Vesicular glutamate transporter 2 (Slc17a6), Mus musculus

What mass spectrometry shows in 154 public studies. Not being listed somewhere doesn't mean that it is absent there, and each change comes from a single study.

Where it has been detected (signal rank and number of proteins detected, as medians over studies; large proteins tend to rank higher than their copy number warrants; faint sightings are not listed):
medial prefrontal cortex: no. 270 of 2400 (1 study)
brainstem: no. 710 of 5000 (2 studies, 610 to 800)
hypothalamus: no. 630 of 3600 (10 studies, middle half 570 to 1400)
medial forebrain bundle: no. 470 of 1500 (1 study)
caudate putamen: no. 520 of 1500 (1 study)
spinal cord: no. 810 of 3300 (6 studies, 450 to 890)
forebrain: no. 1200 of 7600 (1 study)
thalamus: no. 1200 of 5200 (2 studies, 440 to 1900)
ventral mesencephalon: no. 640 of 1500 (1 study)
midbrain: no. 1200 of 5100 (1 study)
striatum: no. 1300 of 5400 (8 studies, middle half 1200 to 1600)
frontal cortex: no. 1400 of 5400 (2 studies, 710 to 2100)
cerebral cortex: no. 1300 of 4800 (14 studies, middle half 1000 to 1700)
cerebellum: no. 1400 of 4500 (10 studies, middle half 940 to 2000)
prefrontal cortex: no. 1500 of 5600 (4 studies, 650 to 2900)
brain: no. 1500 of 5400 (39 studies, middle half 940 to 2000)
nucleus accumbens: no. 960 of 1900 (3 studies, 530 to 1900)
ventral tegmental area: no. 1300 of 3200 (1 study)
corpus callosum: no. 1600 of 5100 (2 studies, 860 to 2400)
dentate gyrus granule cell layer: no. 1400 of 3700 (1 study)
hippocampal CA pyramidal cell layer: no. 1500 of 3800 (1 study)
olfactory bulb: no. 1700 of 3600 (3 studies, 460 to 1800)
quadriceps muscle: no. 1800 of 4000 (1 study)
hippocampus: no. 2000 of 4800 (30 studies, middle half 1500 to 2500)
cortex: no. 1700 of 3400 (4 studies, 840 to 2300)
dorsal root ganglion: no. 2900 of 8800 (2 studies, 2600 to 3200)
mixed forebrain culture: no. 2200 of 3300 (1 study)
dentate gyrus: no. 2700 of 4700 (1 study)
kidney: no. 4000 of 8200 (3 studies, 2900 to 5600)
cortical neurons: no. 3900 of 6900 (3 studies, 2900 to 4800)
primary neurons: no. 4600 of 9200 (1 study)
hippocampal neurons: no. 5400 of 8000 (1 study)

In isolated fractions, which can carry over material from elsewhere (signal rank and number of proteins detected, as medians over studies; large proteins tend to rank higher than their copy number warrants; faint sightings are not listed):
brain, extracellular vesicles: no. 130 of 2100 (3 studies, 110 to 490)
brain, peptide fraction (molecular weight cut-off filtrate): no. 110 of 630 (1 study)
inferior colliculus, synaptosome-enriched P2 fraction: no. 350 of 4700 (1 study)
brain, membranes: no. 520 of 3900 (3 studies, 350 to 890)
brain, synaptosomes: no. 390 of 1800 (1 study)
striatum synaptosomes, synaptosomes: no. 470 of 2500 (1 study)
brain, synaptic vesicles: no. 630 of 3100 (1 study)
brain, mitochondria: no. 660 of 3100 (1 study)
cerebral cortex, synaptoneurosomes: no. 1100 of 8600 (1 study)
striatum, synaptosomes: no. 1100 of 7800 (1 study)
hippocampus, synaptosomes: no. 960 of 4900 (2 studies, 690 to 1200)
frontal cortex, synaptosomes: no. 740 of 2800 (1 study)
cerebral cortex, synaptosomes: no. 1200 of 6400 (2 studies, 830 to 1500)
striatum, synaptic membranes: no. 770 of 2700 (2 studies, 690 to 850)
hippocampus, synaptic membranes: no. 810 of 2900 (1 study)
prefrontal cortex, synaptic membranes: no. 850 of 3100 (1 study)
synaptosomes: no. 860 of 3000 (1 study)
brain, synaptoneurosomes: no. 1200 of 4300 (1 study)

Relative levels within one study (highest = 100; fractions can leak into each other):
brain 100, liver 50, kidney 31
cerebellum 100, cerebral cortex 86, hippocampus 42
brain 100, liver 38, kidney 37
brain 100
dorsal spinal cord 100, dorsal root ganglion 12, sciatic nerve 6, paw skin 6
tectum 100, striatum 47, olfactory bulb 32, septum 30, down to hippocampus 18

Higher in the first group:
brain of C57BL/6J mice; 4 weeks vs 1 week of age: 2.1× (n=9)
kidney of C57BL/6J mice; 4 weeks vs 1 week of age: 4× (n=10)

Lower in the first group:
cultured dorsal root ganglion explants of adult wild-type mice; oxaliplatin (50 uM, 48 h) vs vehicle: 1.5× (n=4)

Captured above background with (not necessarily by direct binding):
streptavidin pull-downs of biotinylated proteins from isolated cortical blood vessels of adult mice with astrocyte-specific AAV expression; astrocyte TurboID endfoot pull-down vs tdTomato control pull-down, both LPS-injected: 3.7× (n=3)
biotin-labeled proteins enriched from mouse cerebellum after in vivo photo-proximity labeling with GRID2 nanobody Nb381-DBF and labeling reagent 2; light irradiation (100 mA) vs no light: 3.1× (n=2)
biotin-labeled proteins enriched from mouse cerebellum after in vivo photo-proximity labeling with labeling reagent 2; Nb381-DBF (GRID2-targeted) vs MBF-COOH photosensitizer: 2.2× (n=2)

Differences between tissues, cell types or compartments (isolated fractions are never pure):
Mus musculus; brain capillary fraction vs whole brain lysate: 6.3× lower (n=4)
Mus musculus; isolated brain endothelial cells vs full brain tissue: quantified only in Full brain (n=4)
Mus musculus synaptic membranes; cerebellum vs hippocampus, males: 1.9× lower (n=4)
Mus musculus; dorsal spinal cord vs dorsal root ganglia: 8.2× higher (n=6)
Mus musculus; hippocampus vs cerebral cortex: 2.6× lower (n=16)
Mus musculus; kidney vs brain: 3.3× lower (n=2)
Mus musculus; kidney vs brain: 2.7× lower (n=2)
Mus musculus; liver vs brain: 2× lower (n=2)
Mus musculus; liver vs brain: 2.7× lower (n=2)

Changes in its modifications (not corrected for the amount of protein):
S548 phosphorylation (Q8BLE7): hippocampus of adult male C57BL/6N mice; pilocarpine-induced status epilepticus vs mock treatment, both 24 h after, diazepam given to both: 1.4× lower (n=4)